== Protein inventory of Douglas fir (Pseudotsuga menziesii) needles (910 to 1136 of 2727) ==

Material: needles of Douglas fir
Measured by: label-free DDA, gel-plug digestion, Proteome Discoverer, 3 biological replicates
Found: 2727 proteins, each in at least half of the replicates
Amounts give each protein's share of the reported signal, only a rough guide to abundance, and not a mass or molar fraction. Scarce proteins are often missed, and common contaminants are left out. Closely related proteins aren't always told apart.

PSME_00027585-RA peroxisomal primary amine oxidase — 96 ppm, detected in 2 of 3
PSME_00009554-RA protodermal factor 1-like — 96 ppm
PSME_00019854-RA lipase-like PAD4 — 96 ppm
PSME_00008439-RA protein SLOW GREEN 1, chloroplastic — 96 ppm
PSME_00050001-RA bilirubin oxidase-like — 96 ppm
PSME_00046314-RA 50S ribosomal protein L18, chloroplast precursor, putative — 96 ppm
PSME_00053185-RA uncharacterized oxidoreductase At4g09670 — 96 ppm
PSME_00029229-RA Calcium-binding EF-hand family protein — 96 ppm
PSME_00026776-RA aspartic proteinase nepenthesin-1 — 96 ppm
PSME_00022344-RA phenylalanine ammonia-lyase-like — 96 ppm
PSME_00050594-RA gibberellin 20-oxidase, putative — 95 ppm
PSME_00009173-RA protein TIC110, chloroplastic-like — 95 ppm
PSME_00052948-RA 2-isopropylmalate synthase 2, chloroplastic — 95 ppm
PSME_00047213-RA cell division cycle protein 48 homolog — 95 ppm
PSME_00031932-RA probable glucan endo-1,3-beta-glucosidase A6 — 95 ppm
PSME_00000148-RA aldo-keto reductase family 4 member C9 — 94 ppm
PSME_00024969-RA FRIGIDA-like protein 3 — 94 ppm
PSME_00005065-RA protein disulfide isomerase-like 2-3 — 94 ppm
KRHB1_HUMAN — 94 ppm, detected in 2 of 3
PSME_00019172-RA COBW domain-containing protein 1-like — 94 ppm
PSME_00048140-RA peroxidase 12-like — 94 ppm
PSME_00044304-RA chlorophyll a-b binding protein, chloroplastic — 94 ppm
PSME_00013554-RA 4-alpha-glucanotransferase DPE2 isoform X2 — 94 ppm
PSME_00041914-RA glycine--tRNA ligase 1, mitochondrial-like — 94 ppm
PSME_00010785-RA 10 kDa chaperonin-like — 93 ppm
PSME_00005366-RA gamma carbonic anhydrase 1, mitochondrial — 93 ppm
PSME_00035901-RA glycine-rich cell wall structural protein-like — 93 ppm
PSME_00040085-RA NADP-dependent D-sorbitol-6-phosphate dehydrogenase — 93 ppm
PSME_00002652-RA probable inositol oxygenase — 93 ppm
PSME_00001508-RA uninformative — 93 ppm
PSME_00000788-RA — 92 ppm
PSME_00008088-RA LOW QUALITY PROTEIN: probable alanine--tRNA ligase, chloroplastic — 92 ppm
PSME_00047111-RA transcription factor Pur-alpha 1-like isoform X1 — 92 ppm
PSME_00025997-RA peptide methionine sulfoxide reductase B5-like isoform X1 — 92 ppm
PSME_00037505-RA translocon-associated protein subunit alpha-like — 92 ppm
PSME_00012645-RA magnesium-chelatase subunit ChlI, chloroplastic — 92 ppm
PSME_00056928-RA disease resistance response protein 206-like — 92 ppm
PSME_00000946-RA 4-hydroxy-3-methylbut-2-en-1-yl diphosphate synthase, chloroplastic — 92 ppm
PSME_00034768-RA alanine--tRNA ligase — 92 ppm
PSME_00023641-RA hyoscyamine 6-dioxygenase-like — 91 ppm
PSME_00010498-RA glutathione S-transferase, amino-terminal domain protein — 91 ppm
PSME_00022827-RA omega-amidase,chloroplastic-like isoform X1 — 90 ppm
PSME_00009529-RA general transcriptional corepressor ssn6 isoform X1 — 90 ppm
PSME_00049267-RA allene oxide synthase, chloroplastic-like — 90 ppm
PSME_00006766-RA acyl-coenzyme A thioesterase 9, mitochondrial — 90 ppm
PSME_00047574-RA 40S ribosomal protein S21-2 — 90 ppm
PSME_00056457-RA — 90 ppm
PSME_00035677-RA aldehyde dehydrogenase family 2 member C4 isoform X2 — 89 ppm
PSME_00047444-RA aminoacyl tRNA synthase complex-interacting multifunctional protein 1 — 89 ppm
PSME_00005262-RA bifunctional UDP-glucose 4-epimerase and UDP-xylose 4-epimerase 1 isoform X2 — 89 ppm
PSME_00004353-RA ATP-dependent 6-phosphofructokinase 5, chloroplastic-like isoform X1 — 88 ppm
PSME_00019978-RA glutathione S-transferase U17-like — 88 ppm
PSME_00001370-RA thioredoxin-like protein AAED1, chloroplastic isoform X1 — 88 ppm
PSME_00002374-RA heat shock 70 kDa protein 17 — 88 ppm
PSME_00013657-RA peroxidase 5-like — 88 ppm
PSME_00052028-RA phospholipase D alpha 1 — 88 ppm
PSME_00034789-RA — 88 ppm
PSME_00031733-RA cinnamoyl-CoA reductase 1 — 88 ppm
PSME_00018691-RA ATP-dependent Clp protease proteolytic subunit 2, mitochondrial-like — 88 ppm
PSME_00040846-RA 2-oxoacid-dependent dioxygenase — 88 ppm
PSME_00000878-RA Uncharacterized protein isoform 2 — 88 ppm
PSME_00014829-RA isocitrate dehydrogenase — 87 ppm
PSME_00002272-RA hexokinase-1-like isoform X2 — 87 ppm
PSME_00034275-RA dnaJ protein P58IPK homolog — 87 ppm
PSME_00035462-RA probable ATP synthase 24 kDa subunit, mitochondrial — 87 ppm
PSME_00003233-RA pheophytinase, chloroplastic — 87 ppm
PSME_00015628-RA 60S ribosomal protein L27-3 — 87 ppm
PSME_00032798-RA small nuclear ribonucleoprotein Sm D3-like — 87 ppm
PSME_00011991-RA actin-like — 87 ppm
PSME_00007495-RA bifunctional epoxide hydrolase 2 — 86 ppm
PSME_00037551-RA citrin precursor — 86 ppm
PSME_00047208-RA glycine-rich RNA-binding protein 3, mitochondrial — 86 ppm
PSME_00003130-RA stem-specific protein TSJT1-like — 85 ppm
PSME_00026274-RA formate dehydrogenase, mitochondrial — 85 ppm
PSME_00029205-RA formyltetrahydrofolate deformylase 1, mitochondrial isoform X1 — 85 ppm
PSME_00014230-RA 26S proteasome non-ATPase regulatory subunit 4 homolog — 85 ppm
PSME_00049066-RA cationic peroxidase 1-like — 85 ppm
PSME_00003477-RA probable protein phosphatase 2C 76 — 84 ppm
PSME_00008674-RA 50S ribosomal protein L27, chloroplastic — 84 ppm
PSME_00045241-RA — 84 ppm
PSME_00036156-RA allene oxide synthase — 84 ppm
PSME_00055308-RA dynamin-2A-like — 83 ppm
PSME_00043603-RA lipoxygenase homology domain-containing protein 1-like — 83 ppm
PSME_00018317-RA protein TOC75-3, chloroplastic — 83 ppm
PSME_00012287-RA HMG1/2-like protein — 83 ppm
PSME_00055191-RA not_annotated — 83 ppm
PSME_00046711-RA glyoxylate/succinic semialdehyde reductase 1 — 83 ppm
PSME_00048026-RA protease Do-like 1, chloroplastic isoform X1 — 83 ppm
PSME_00048787-RA peroxidase 40 — 83 ppm
PSME_00011245-RA CBS domain-containing protein CBSCBSPB5 isoform X1 — 83 ppm
PSME_00001605-RA 40S ribosomal protein S8-like — 82 ppm
PSME_00007036-RA serpin-ZX — 82 ppm
PSME_00001416-RA sulfite oxidase-like isoform X2 — 82 ppm
PSME_00024470-RA ubiquitin domain-containing protein DSK2a-like — 82 ppm
PSME_00023819-RA glucan endo-1,3-beta-glucosidase GII-like — 81 ppm
PSME_00002552-RA universal stress protein A-like protein — 81 ppm
PSME_00038053-RA magnesium-chelatase subunit ChlH, chloroplastic-like — 81 ppm
PSME_00042423-RA 60S ribosomal protein L10 — 81 ppm
PSME_00002451-RA RNA polymerase II degradation factor 1-like isoform X3 — 80 ppm
PSME_00018671-RA RNA-binding family protein isoform 1 — 80 ppm
PSME_00039822-RA proteasome subunit beta type-3 — 80 ppm
PSME_00013611-RA probable fructokinase-6, chloroplastic — 80 ppm
PSME_00005064-RA protein disulfide isomerase-like 2-3 — 79 ppm
PSME_00008131-RA protein WEAK CHLOROPLAST MOVEMENT UNDER BLUE LIGHT 1 — 79 ppm
PSME_00003779-RA protein SSUH2 homolog isoform X1 — 79 ppm
PSME_00046256-RA primary amine oxidase-like — 79 ppm
PSME_00013324-RA lipase-like PAD4 — 79 ppm
PSME_00010156-RA lichenase — 79 ppm
PSME_00040315-RA 26S proteasome regulatory subunit 4 homolog B — 79 ppm
PSME_00028059-RA dehydrogenase/reductase SDR family member 12-like — 78 ppm
PSME_00022451-RA adenosylhomocysteinase — 78 ppm
PSME_00044223-RA cinnamoyl-CoA reductase 1 — 78 ppm
PSME_00021791-RA ubiquitin fusion degradation protein 1 homolog — 77 ppm
PSME_00005303-RA heat shock protein 90-1 — 77 ppm
PSME_00029137-RA not_annotated — 77 ppm
PSME_00037362-RA 26S proteasome regulatory subunit 4 homolog A — 77 ppm
PSME_00011004-RA cell division protein FtsZ homolog 1, chloroplastic — 77 ppm
PSME_00032882-RA bifunctional riboflavin kinase/FMN phosphatase — 77 ppm
PSME_00027052-RA stromal cell-derived factor 2-like protein — 77 ppm
PSME_00019784-RA protein TOC75-3, chloroplastic-like — 76 ppm
PSME_00048781-RA aminoacylase-1 isoform X1 — 76 ppm
PSME_00005258-RA enolase — 76 ppm
PSME_00032877-RA probable aldo-keto reductase 1 isoform X2 — 76 ppm
PSME_00028700-RA dihydrofolate reductase-like — 76 ppm
PSME_00028046-RA NADH dehydrogenase — 76 ppm
PSME_00006921-RA N-alpha-acetyltransferase 16, NatA auxiliary subunit-like — 75 ppm
PSME_00048112-RA thylakoid lumenal 15 kDa protein 1, chloroplastic — 75 ppm
PSME_00027039-RA hexokinase — 75 ppm
PSME_00035873-RA linoleate 13S-lipoxygenase 3-1, chloroplastic-like — 75 ppm
PSME_00042722-RA UPF0678 fatty acid-binding protein-like protein At1g79260 — 75 ppm
PSME_00023288-RA serine carboxypeptidase-like 45 — 75 ppm
PSME_00038780-RA ATP-dependent zinc metalloprotease FTSH 10, mitochondrial-like — 75 ppm
PSME_00048528-RA probable inactive purple acid phosphatase 29-like isoform X1 — 75 ppm
PSME_00055637-RA heat shock protein, putative — 75 ppm
PSME_00028723-RA polyadenylate-binding protein 5 — 74 ppm
PSME_00015374-RA DNA mismatch repair protein MSH7 isoform X1 — 74 ppm
PSME_00010362-RA alpha-glucan water dikinase, chloroplastic — 74 ppm
PSME_00012753-RA latex abundant family protein — 74 ppm
PSME_00004400-RA expansin-like A1 — 74 ppm
PSME_00018861-RA T-complex protein 1 subunit theta-like — 74 ppm
PSME_00020382-RA outer envelope pore protein 16, chloroplastic — 74 ppm
PSME_00012872-RA Copper ion binding isoform 1 — 74 ppm
PSME_00015539-RA probable N-acetyl-gamma-glutamyl-phosphate reductase, chloroplastic — 74 ppm
PSME_00023289-RA dynamin-related protein 1E — 74 ppm
PSME_00033691-RA mitochondrial import receptor subunit TOM9-2-like — 74 ppm
PSME_00023024-RA protein BOBBER 1 — 73 ppm
PSME_00055775-RA cytochrome P450 703A2 — 73 ppm
PSME_00017396-RA ureidoglycolate hydrolase, putative — 73 ppm
PSME_00002235-RA RNA-binding protein Nova-1 isoform X2 — 73 ppm
PSME_00050444-RA small ubiquitin-related modifier 1 — 73 ppm
PSME_00020464-RA phosphoglycerate kinase — 73 ppm
PSME_00013274-RA glutathione synthetase, chloroplastic — 73 ppm
PSME_00035206-RA NAD-dependent epimerase/dehydratase family protein — 73 ppm
PSME_00035440-RA ubiquitin-like modifier-activating enzyme 5 isoform X1 — 73 ppm
PSME_00025180-RA ATP synthase subunit beta vacuolar, putative — 73 ppm
PSME_00006277-RA LOW QUALITY PROTEIN: acidic leucine-rich nuclear phosphoprotein 32-related protein-like — 73 ppm
PSME_00001575-RA Defensin MtDef4.4 — 73 ppm
PSME_00034293-RA plastidial pyruvate kinase 2-like — 73 ppm
PSME_00015568-RA 4-coumarate--CoA ligase 2 — 73 ppm
PSME_00006173-RA senescence-associated carboxylesterase 101 — 72 ppm
PSME_00005490-RA ubiquitin carboxyl-terminal hydrolase 6 — 72 ppm
PSME_00017761-RA 40S ribosomal protein S23 — 72 ppm
PSME_00016525-RA galactokinase — 72 ppm
PSME_00001016-RA protein argonaute 10 — 72 ppm
PSME_00002205-RA asparagine--tRNA ligase, cytoplasmic 1-like — 72 ppm
PSME_00011481-RA late embryogenesis abundant protein Lea14-A — 72 ppm
PSME_00026704-RA protein YLS2-like — 72 ppm
PSME_00032881-RA lysosomal beta glucosidase-like — 72 ppm
PSME_00028543-RA UPF0160 protein C694.04c — 72 ppm
PSME_00043997-RA ADP,ATP carrier protein 2, chloroplastic — 71 ppm
PSME_00037335-RA protein RALF-like 33 — 71 ppm
PSME_00028556-RA putative formamidase C869.04 isoform X3 — 71 ppm
PSME_00040920-RA histone H4-like — 71 ppm
PSME_00035274-RA serine carboxypeptidase 1 — 70 ppm
PSME_00018062-RA ripening regulated protein DDTFR8 — 70 ppm
PSME_00041512-RA — 70 ppm
PSME_00018543-RA 2-isopropylmalate synthase 2, chloroplastic-like — 70 ppm
PSME_00026580-RA S-adenosylmethionine synthase 2 — 70 ppm
PSME_00013697-RA oxysterol-binding protein-related protein 3A — 70 ppm
PSME_00000400-RA 60S ribosomal protein L21-1 — 70 ppm
PSME_00021429-RA dihydroxy-acid dehydratase, chloroplastic — 70 ppm
PSME_00000267-RA xylose isomerase — 70 ppm
PSME_00013241-RA ATP-dependent 6-phosphofructokinase 3-like — 70 ppm
PSME_00039708-RA — 70 ppm
PSME_00008087-RA LOW QUALITY PROTEIN: probable alanine--tRNA ligase, chloroplastic — 70 ppm
PSME_00044840-RA extensin-2 isoform X1 — 69 ppm
PSME_00007787-RA malonyl-CoA-acyl carrier protein transacylase, mitochondrial — 69 ppm
PSME_00031098-RA cell division cycle protein 48 homolog — 69 ppm
PSME_00001168-RA 3-isopropylmalate dehydratase large subunit — 69 ppm
PSME_00026180-RA golgin subfamily A member 4 isoform X3 — 69 ppm
PSME_00024130-RA mannosylglycoprotein endo-beta-mannosidase-like — 69 ppm
PSME_00042136-RA proteasome subunit beta type-4-like — 69 ppm
PSME_00044328-RA 14-3-3-like protein — 69 ppm
PSME_00016490-RA — 68 ppm
PSME_00005016-RA pyruvate dehydrogenase (acetyl-transferring) kinase, mitochondrial — 68 ppm
PSME_00018920-RA 2-oxoglutarate dehydrogenase, mitochondrial-like — 68 ppm
PSME_00052927-RA ubiquitin-conjugating enzyme E2 5A-like — 68 ppm
PSME_00006299-RA methylthioribose kinase — 68 ppm
PSME_00017519-RA importin-5 — 68 ppm
PSME_00011993-RA aspartate--tRNA ligase, cytoplasmic — 68 ppm
PSME_00022726-RA bifunctional aspartate aminotransferase and glutamate/aspartate-prephenate aminotransferase-like — 68 ppm
PSME_00043294-RA 20 kDa chaperonin, chloroplastic — 68 ppm
PSME_00015538-RA probable N-acetyl-gamma-glutamyl-phosphate reductase, chloroplastic — 67 ppm
PSME_00028954-RA universal stress protein A-like protein-like — 67 ppm
PSME_00024375-RA probable glutamate carboxypeptidase 2 — 67 ppm
PSME_00018352-RA tubulin beta chain — 67 ppm
PSME_00048830-RA 30S ribosomal protein S13, chloroplastic-like — 67 ppm
PSME_00046128-RA anthocyanidin reductase — 67 ppm
PSME_00011165-RA not_annotated — 67 ppm
PSME_00050044-RA thioredoxin H4-1 — 67 ppm
PSME_00018393-RA — 67 ppm
PSME_00026146-RA 4-coumarate--CoA ligase-like 7 — 67 ppm
PSME_00036090-RA importin subunit beta-1 — 66 ppm
PSME_00034707-RA isovaleryl-CoA dehydrogenase, mitochondrial — 66 ppm
PSME_00000549-RA proline iminopeptidase — 66 ppm
PSME_00005067-RA target of Myb protein 1 — 66 ppm
PSME_00006470-RA methylthioribose-1-phosphate isomerase — 66 ppm
PSME_00052581-RA TOM1-like protein 2 — 66 ppm
PSME_00053452-RA pyruvate kinase, cytosolic isozyme — 66 ppm
PSME_00040095-RA long-chain-alcohol oxidase FAO4A-like — 65 ppm
PSME_00002971-RA lysine--tRNA ligase-like isoform X1 — 65 ppm
PSME_00000063-RA Late embryogenesis abundant protein Lea14-A, putative — 65 ppm
PSME_00042146-RA nascent polypeptide-associated complex subunit alpha-like protein 1 — 65 ppm
PSME_00045033-RA tubulin alpha-3 chain-like — 64 ppm
PSME_00020312-RA phosphate metabolism protein 8-like — 64 ppm
PSME_00001217-RA putative formamidase C869.04 isoform X4 — 64 ppm
PSME_00004394-RA peroxidase 5-like — 64 ppm